## fabp4 (Fatty acid-binding protein, adipocyte) in Xenopus tropicalis

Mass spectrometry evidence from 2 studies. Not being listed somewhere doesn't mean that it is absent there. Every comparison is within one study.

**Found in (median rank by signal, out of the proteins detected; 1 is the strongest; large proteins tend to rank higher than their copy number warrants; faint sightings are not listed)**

* toe tip | no. 120 of 2300 (1 study)
* embryo | no. 200 of 1900 (1 study)
* back skin | no. 220 of 2100 (1 study)
* toe tip with claw | no. 240 of 2100 (1 study)